Bordetella pertussis BP1556 (YrdC-like domain-containing protein) [Q7VY08]

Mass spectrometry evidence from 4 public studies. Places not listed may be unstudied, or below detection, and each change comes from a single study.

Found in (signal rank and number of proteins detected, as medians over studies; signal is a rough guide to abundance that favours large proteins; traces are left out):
• cultured cells | rank 990 of 1500 (3 studies, 750 to 1000)

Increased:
• Bordetella pertussis Tohama I cultured in Steiner-Scholte medium; iron-depleted vs iron-replete medium, wild type: quantified only in WT iron-depleted (n=4)

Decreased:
• Bordetella pertussis Tohama I cultured in Steiner-Scholte medium; hfq deletion vs wild type, both in iron-depleted medium: quantified only in WT iron-depleted (n=4)